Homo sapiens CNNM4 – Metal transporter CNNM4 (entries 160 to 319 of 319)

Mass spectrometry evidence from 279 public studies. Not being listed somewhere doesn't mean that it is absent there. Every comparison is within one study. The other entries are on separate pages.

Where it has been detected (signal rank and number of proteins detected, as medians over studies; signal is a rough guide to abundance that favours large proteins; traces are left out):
- SW480 cells — rank 5400 of 8200 (4 studies, 4700 to 5500)
- A375 cells — rank 5700 of 9000 (1 study)
- ARPE-19 cells — rank 5500 of 8300 (1 study)
- MD55A3 cells — rank 5300 of 7700 (1 study)
- MEL202 R625G-DEG cells — rank 5400 of 7900 (1 study)
- PANC-1 cells — rank 5400 of 7800 (1 study)
- lung — rank 6100 of 9800 (2 studies, 5000 to 7100)
- prefrontal cortex — rank 5700 of 8500 (1 study)
- iPSC-derived macrophages — rank 5900 of 9100 (1 study)
- HT-1080 cells — rank 5900 of 8900 (1 study)
- iPSC-derived dopaminergic neurons — rank 5900 of 8800 (1 study)
- HCT116 cells — rank 6000 of 9000 (3 studies, 3900 to 7200)
- SK-MEL-28 cells — rank 6600 of 11000 (1 study)
- KCNR cells — rank 6000 of 8700 (1 study)
- Merkel cell carcinoma xenograft tumor (Homo sapiens with Mus musculus) — rank 6800 of 11000 (1 study)

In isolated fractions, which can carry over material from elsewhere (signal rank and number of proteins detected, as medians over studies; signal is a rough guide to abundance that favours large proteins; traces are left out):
- plasma cells, cell surface — rank 180 of 3500 (1 study)
- REH cells, cell surface — rank 150 of 2300 (1 study)
- ARH-77 cells, cell surface — rank 180 of 2500 (1 study)
- HF-TERT fibroblasts, cell surface (Homo sapiens with human cytomegalovirus) — rank 160 of 1700 (1 study)
- N/TERT keratinocytes, cell surface — rank 220 of 2800 (1 study)
- B-ALL cell lines, cell surface — rank 110 of 750 (1 study)
- MIA PaCa-2 cells, cell surface — rank 150 of 1300 (1 study)
- EBV B lymphoblastoid cells, cell surface — rank 250 of 2700 (1 study)
- SEM cells, cell surface — rank 240 of 2400 (1 study)
- SUP-B15 cells, cell surface — rank 240 of 2300 (1 study)
- Ewing sarcoma xenograft tumors, plasma membrane (Homo sapiens with Mus musculus) — rank 220 of 1800 (1 study)
- TOM-1 cells, cell surface — rank 260 of 2300 (1 study)
- PANC-1 cells, cell surface — rank 210 of 1400 (1 study)
- lung adenocarcinoma cell lines, membranes — rank 270 of 2200 (1 study)
- HaCaT cells, cell surface — rank 200 of 1100 (1 study)
- Caco-2 cells, membranes — rank 320 of 2600 (1 study)
- RS4;11 cells, cell surface — rank 320 of 2600 (1 study)
- MM.1S cells, cell surface — rank 360 of 2900 (1 study)
- BEL-1 cells, cell surface — rank 320 of 2300 (1 study)
- KOPN-8 cells, cell surface — rank 320 of 2100 (1 study)
- T128 cells, cell surface — rank 400 of 2800 (1 study)
- myeloma cell lines, cell surface — rank 250 of 850 (1 study)
- OVCAR-8 cells, cell surface — rank 320 of 1300 (1 study)
- AMO-1 cells, cell surface — rank 600 of 3000 (2 studies, 430 to 760)
- BV-173 cells, cell surface — rank 550 of 2500 (1 study)
- HEK293T cells, extracellular vesicles — rank 700 of 3400 (2 studies, 570 to 820)
- NBL-S cells, plasma membrane — rank 900 of 4800 (1 study)
- RPMI 8226 cells, cell surface — rank 720 of 2900 (2 studies, 660 to 790)
- A549 cells, early endosomes (Homo sapiens with Influenza A virus) — rank 1200 of 7400 (1 study)
- pancreatic cancer cell lines, cell surface — rank 860 of 3600 (1 study)
- L363 cells, cell surface — rank 800 of 3000 (1 study)
- NB-EBC1 cells, plasma membrane — rank 1100 of 5000 (1 study)
- LAPC-4 cells, extracellular vesicles — rank 1100 of 5600 (1 study)
- A549 cells, late endosomes (Homo sapiens with Influenza A virus) — rank 1300 of 7200 (1 study)
- SH-SY5Y cells, mitochondria — rank 860 of 3000 (1 study)
- SH-SY5Y cells, plasma membrane — rank 1300 of 4600 (1 study)
- glioblastoma cells, mitochondria-associated membranes — rank 2100 of 7500 (1 study)

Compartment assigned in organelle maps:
- plasma membrane — U2OS cells, HCC827 cells, NCI-H322 cells, U251 cells, HEK293 cells, CFBE41o- cells

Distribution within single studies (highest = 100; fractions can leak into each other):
- biliary tract cancer cell lines 100, upper aerodigestive tract cancer cell lines 66, breast cancer cell lines 62, large intestine cancer cell lines 56, down to haematopoietic and lymphoid cancer cell lines 24
- embryoid bodies 100, embryonic stem cells 40, foreskin fibroblasts 37
- REH cells cell surface 100, TOM-1 cells cell surface 50, SEM cells cell surface 49, EBV B lymphoblastoid cells cell surface 48, down to BV-173 cells cell surface 14
- COG-LL-356h cells 100, CCRF-SB cells 81, TALL-104 cells 80, COG-LL-355h cells 77, down to MOLT-13 cells 29
- SU.86.86 cells 100, KYSE-270 cells 62, TT cells 55, COR-L24 cells 49
- Caco-2 cells membranes 100, SK-BR-3 cells membranes 27, PNT2 cells membranes 21
- U2OS cells 100, HEK293T cells 88, HCT116 cells 55, RPE1 cells 52
- AsPC-1 cells 100, MIA PaCa-2 cells 60, HPAC cells 51, PANC-1 cells 31, down to SW1990 cells 8
- fractions of neural stem cells: nucleus 100, whole 47, cytosol 36
- fractions of HEK293T cells: REEP5-positive ER membrane vesicles 100, microsomes 39, whole 19
- fractions of HEK293T cells: SEC61b-positive ER membrane vesicles 100, microsomes 44, whole 31

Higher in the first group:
- gefitinib (48 h) vs untreated, both with control siRNA — human A431 epidermoid carcinoma cells — 1.3-fold (n=3)
- EBV infection (14 days) vs uninfected — primary B cells isolated from human peripheral blood and cultured — 1.6-fold (n=3)
- EBV infection (28 days) vs uninfected — primary B cells isolated from human peripheral blood and cultured — 1.5-fold (n=3)
- differentiated cells vs stem cells — differentiated epithelial cells of human colon organoids grown in vitro vs stem cells of human colon organoids grown in vitro — 2.6-fold (n=3)
- goblet cells vs stem cells — goblet cells of human colon organoids grown in vitro vs stem cells of human colon organoids grown in vitro — 1.5-fold (n=3)
- interferon gamma (600 ng/ml, 48 h) vs DMSO vehicle control — colorectal cancer patient-derived organoid cells expanded in culture — 1.8-fold (n=3)
- embryoid body differentiation vs undifferentiated stem cells — embryoid bodies differentiated from human HS980 embryonic stem cells vs human HS980 embryonic stem cells — 2.4-fold (n=3)
- invasive carcinoma vs FOXJ1-negative epithelium — laser-microdissected epithelial cells from human fallopian tube lesions and high-grade serous carcinoma — 1.7-fold (n=6)
- NUP58 hypomorphic mutant clones vs empty vector control, both early passage — human HAP1 cells — 1.4-fold (n=3)
- hypoxia (1% O2, 1 week) vs normoxia (21% O2) — human HEK293 wild-type cells — 2.9-fold (n=3)
- LYSET knockout vs wild type — lysosomes purified from human HEK293T cells — 3.6-fold (n=3)
- acetaminophen plus interleukin-6 vs interleukin-6 alone — human HepG2 hepatoma cells — 2.1-fold (n=3)
- acetaminophen vs DMSO vehicle — human HepG2 hepatoma cells — 2.1-fold (n=3)
- venetoclax-azacitidine resistant subline vs parental — human HL-60 acute myeloid leukemia cells — 1.6-fold (n=4)
- PHD2 and GSTP1 double knockout vs control — human HT29 colorectal cancer cells — 2.3-fold (n=3)
- 10 mM FAC with copper vs untreated — human Huh7 hepatoma cells — 1.6-fold (n=4)
- Inflachromene (5 days) vs untreated — proliferative early-passage human IMR90 lung fibroblasts — 1.9-fold (n=3)
- serum starvation (0.01% FBS, 1 day) vs complete medium — proliferative early-passage human IMR90 lung fibroblasts — 1.5-fold (n=3)
- hydrogen peroxide (2 h, lysed 24 h later) vs untreated — proliferative early-passage human IMR90 lung fibroblasts — 1.8-fold (n=3)
- day 1 vs day 0 of neuronal differentiation — H9 human embryonic stem cells differentiating into induced neurons by NGN2 induction — 1.8-fold (n=2)
- day 2 vs day 0 of neuronal differentiation — H9 human embryonic stem cells differentiating into induced neurons by NGN2 induction — 2.6-fold (n=2)
- day 4 vs day 0 of neuronal differentiation — H9 human embryonic stem cells differentiating into induced neurons by NGN2 induction — 1.9-fold (n=2)
- day 6 vs day 0 of neuronal differentiation — H9 human embryonic stem cells differentiating into induced neurons by NGN2 induction — 1.9-fold (n=2); this study has 3 more such comparisons
- iPSC 201B7 vs parental dermal fibroblasts — human induced pluripotent stem cells 201B7 vs human dermal fibroblasts HDF1388 in culture — 2.7-fold (n=3)
- day 17 of differentiation vs day 0 — human induced pluripotent stem cells differentiated into keratinocytes in culture — 2.6-fold (n=5)
- day 14 of neuronal differentiation vs undifferentiated iPSCs — human KOLF2.1J iPSCs differentiated into neurons in culture — 1.5-fold (n=5)
- day 21 of neuronal differentiation vs undifferentiated iPSCs — human KOLF2.1J iPSCs differentiated into neurons in culture — 1.6-fold (n=5)
- day 5 vs day 3 of doxycycline-induced NGN3 differentiation — human NGN3-inducible iPSC-derived neurons (NGN3m line) differentiated in culture — quantified only in Day 5 (n=3)
- day 4 of differentiation vs day 0 iPSCs — human Ff-I01 iPSCs differentiated into hepatocyte-like cells in 2D culture — 2.3-fold (n=2)
- day 7 of differentiation vs day 0 iPSCs — human Ff-I01 iPSCs differentiated into hepatocyte-like cells in 2D culture — 3.6-fold (n=3)
- day 9 of differentiation vs day 0 iPSCs — human Ff-I01 iPSCs differentiated into hepatocyte-like cells in 2D culture — 2.8-fold (n=3)
- day 11 of differentiation vs day 0 iPSCs — human Ff-I01 iPSCs differentiated into hepatocyte-like cells in 2D culture — 3-fold (n=3); this study has 2 more such comparisons
- ruxolitinib vs untreated, both in hypoxia (1% O2) — mitochondria isolated from human MCF-7 cells — 1.5-fold
- IFN-γ (48 h) vs no IFN-γ, both with negative control siRNA — human NCI-H1944 lung adenocarcinoma cells — 1.3-fold (n=3)
- IFN-γ (48 h) vs no IFN-γ, both with PTP4A1 siRNA — human NCI-H1944 lung adenocarcinoma cells — 1.3-fold (n=3)
- DOT1L inhibitor plus EZH2 inhibitor vs DMSO — human OCI-Ly18 diffuse large B cell lymphoma cells — 1.6-fold (n=4)
- 500 nM brequinar (7 days) vs DMSO — human PaTu-8902 pancreatic cancer cells — 1.5-fold (n=3)
- 5 uM brequinar (7 days) vs DMSO — human PaTu-8902 pancreatic cancer cells — 2.1-fold (n=3)
- 5 uM brequinar (24 h) vs DMSO — human PaTu-8988T pancreatic cancer cells — 1.5-fold (n=3)
- compound T (48 h) vs DMSO — human PC3 cells — 1.5-fold (n=3)
- CTCF degradation by IAA (48 h) vs untreated — human SEM B-cell acute lymphoblastic leukemia cells carrying an auxin-inducible degron on CTCF — 1.4-fold (n=3)
- 10 µM TBBPA vs DMSO (8 days) — in vitro differentiated human SGBS adipocytes — 4.9-fold (n=4)
- 10 µM TCBPA vs DMSO (8 days) — in vitro differentiated human SGBS adipocytes — 2.3-fold (n=4)
- differentiation for 10 days vs undifferentiated, wild type — human SH-SY5Y neuroblastoma cells — 1.6-fold (n=3)
- abrocitinib 4 weeks vs before treatment, lesional skin — skin tape strips from adults with moderate-to-severe atopic dermatitis, abrocitinib arm — 1.6-fold (n=11)
- hypoxia vs normoxia, both at pH 6.4 — human SW1222 colorectal cancer cells — 1.8-fold (n=3)
- acidic pH 6.4 vs pH 7.4, both in hypoxia — human SW1222 colorectal cancer cells — 1.7-fold (n=3)
- MVA infection (12 h) vs mock-infected (12 h) — PMA-differentiated human THP-1 macrophages — 1.4-fold (n=2)
- MVA infection with cytosine arabinoside (12 h) vs mock-infected (12 h) — PMA-differentiated human THP-1 macrophages — 1.4-fold (n=2)
- 2% DMSO vs N2B27 medium without DMSO — human naive pluripotent stem cells differentiated in 2D culture toward trophectoderm — 2.5-fold

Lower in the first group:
- c9+FTLD-TDP vs healthy control — brain tissue from human donors — 1.9-fold (n=10)
- colon tumour vs non-tumour mucosa — extracellular vesicles isolated from the interstitium of human colon tissue — 2.4-fold (n=10)
- primary colorectal carcinoma vs normal adjacent mucosa — colon tissue of patients with metastatic colorectal cancer — 5.8-fold (n=4)
- colorectal cancer tumor vs adjacent normal tissue — colon tissue from colorectal cancer patients — 1.8-fold (n=45)
- inflamed Crohn's disease vs non-IBD control — colon mucosa from surgical resections of humans — 1.8-fold (n=8)
- doxycycline-induced EWSR1-FLI1 knockdown vs untreated — human EW-7 Ewing sarcoma cells with doxycycline-inducible EWSR1-FLI1 shRNA — 2.5-fold (n=3)
- passage 0 vs day 17 of differentiation — human induced pluripotent stem cells differentiated into keratinocytes in culture — 1.6-fold (n=5)
- basal-out suspension culture vs Matrigel culture, both in differentiation medium for 6 days — human jejunal enteroids derived from adult stem cells — 2-fold (n=4)
- chronic BRAF-inhibitor resistant vs parental, both DMSO-treated — human K029A melanoma cells — 2.8-fold (n=3)
- hepatocellular carcinoma tumor vs adjacent non-tumor tissue — liver tissue from patients with hepatocellular carcinoma — 1.7-fold (n=124)
- liver metastasis vs normal adjacent colon mucosa — liver tissue of patients with metastatic colorectal cancer vs colon tissue of patients with metastatic colorectal cancer — 4.1-fold (n=4)
- CL1-5 cell line vs CL1-0 cell line — membrane proteins from human lung adenocarcinoma cell lines — 4.3-fold (n=3)
- large cell neuroendocrine carcinoma vs adenocarcinoma — early-stage non-small cell lung cancer tumours — 1.4-fold (n=10)
- long-term estrogen-deprived (LTED) vs parental, both serum-starved and unstimulated — human MCF7 breast cancer cells — 1.7-fold (n=3)
- long-term estrogen deprivation vs parental regular medium — human MCF7 breast cancer cells — 1.6-fold (n=3)
- SW620 vs SW480 cells — human SW620 colorectal adenocarcinoma cells vs human SW480 colorectal adenocarcinoma cells — 1.5-fold (n=3)

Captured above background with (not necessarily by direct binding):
- wild-type KRAS PhastID pull-down vs no-bait control — PhastID proximity-labeling streptavidin pull-downs from human A549 cells — 15-fold (n=3)
- KRAS G12C PhastID pull-down vs no-bait control — PhastID proximity-labeling streptavidin pull-downs from human A549 cells — 21-fold (n=3)
- KRAS G12D PhastID pull-down vs no-bait control — PhastID proximity-labeling streptavidin pull-downs from human A549 cells — 27-fold (n=3)
- KRAS G12V PhastID pull-down vs no-bait control — PhastID proximity-labeling streptavidin pull-downs from human A549 cells — 28-fold (n=3)
- anti-PD-L1 proximity biotinylation pull-down vs IgG1 isotype control — streptavidin pull-downs of surface proximity-biotinylated proteins from human BLM melanoma cells — 4-fold (n=3)
- furan-biotin BF with NBS oxidation vs DMSO only — avidin pull-downs from cultured human epithelial cells surface-labelled on ice — quantified only in BF + NBS (n=3)
- biotinylated glycoproteins vs non-biotinylated background, parental cells — cell surface of human 293T cells — 430-fold (n=4)
- biotinylated glycoproteins vs non-biotinylated background, TECPR2 mutant cells — cell surface of human 293T cells — 610-fold (n=4)
- TurboID-TMEM120A vs TurboID-NES — streptavidin pull-downs from ER membrane fractions of human HEK293T cells treated with oleic acid — 4.4-fold (n=3)
- EV RNA-tagged pull-down vs control, 5 h co-incubation — RNA-binding protein pull-downs from human Jurkat T cells co-incubated with EVs from RBE cells — quantified only in EV RNA 5 h (n=3)
- GFP-TSPN6 pull-down vs GFP alone — anti-GFP pull-downs from human MCF-7 cells overexpressing GFP-tagged proteins vs anti-GFP pull-downs from human MCF-7 cells overexpressing GFP — 17-fold (n=4)
- NDP52 IP vs control IP, both irradiated — human Group 3 medulloblastoma cells — 2.6-fold (n=3)
- basolateral biotinylated pull-down vs non-biotinylated background — NeutrAvidin pull-downs from polarized human T84 cell monolayers on transwell inserts — 24-fold (n=4)

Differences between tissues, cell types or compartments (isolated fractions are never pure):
- 100,000 g pellet vs 10,000 g pellet — extracellular vesicles from conditioned medium of human Jurkat cells — 1.8-fold higher (n=3)
- KURAMOCHI vs NIHOVCAR3 cells — Homo sapiens — 20-fold lower (n=6)
- nucleus vs whole cell input — human neural stem cells — 1.9-fold higher (n=4)
- nucleus vs cytosol — human neural stem cells — 2.4-fold higher (n=4)
- extracellular vesicles vs whole cell lysate — Homo sapiens trophectoderm stem cells — quantified only in EVs (n=6)

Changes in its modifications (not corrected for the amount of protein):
- S660 phosphorylation (Q6P4Q7): 10% serum (10 min) vs untreated — human HaCaT cells — 2.7-fold higher (n=4)
- S664 phosphorylation (Q6P4Q7): 10% serum (10 min) vs untreated — human HaCaT cells — 1.6-fold higher (n=4)
- S664 phosphorylation (Q6P4Q7): insulin (10 nM, 15 min) vs unstimulated — human SH-SY5Y neuroblastoma cells, serum-starved for 4 h — 2.2-fold higher (n=5)
- S664 phosphorylation (Q6P4Q7): IGF-1 (10 nM, 15 min) vs unstimulated — human SH-SY5Y neuroblastoma cells, serum-starved for 4 h — 2.3-fold higher (n=6)
- S664 phosphorylation (Q6P4Q7): 1Ins analog (10 nM, 15 min) vs unstimulated — human SH-SY5Y neuroblastoma cells, serum-starved for 4 h — 2.3-fold higher (n=6)
- S683 phosphorylation (Q6P4Q7): cisplatin for 24 h vs untreated, V5-CT45 cells — human OVCAR5 ovarian cancer cells — 2.3-fold higher (n=4)
- S728 phosphorylation (Q6P4Q7): 10% serum (10 min) vs untreated — human cardiac myocytes (HCM) in culture — 2.2-fold lower (n=4)
- S728 phosphorylation (Q6P4Q7): 10% serum (10 min) vs untreated — human DLD-1 cells — 1.7-fold lower (n=4)
- S728 phosphorylation (Q6P4Q7): 10% serum (10 min) vs untreated — human HaCaT cells — 3.5-fold lower (n=4)
- S764 phosphorylation (Q6P4Q7): 30 min anti-IgM stimulation vs unstimulated, both with DMSO solvent — human BL-2 Burkitt lymphoma cells — 1.8-fold lower (n=2)
- S764 phosphorylation (Q6P4Q7): 10% serum (10 min) vs untreated — human cardiac myocytes (HCM) in culture — 2.6-fold higher (n=4)
- S764 phosphorylation (Q6P4Q7): 10% serum (10 min) vs untreated — human ML-1 cells — 2-fold higher (n=4)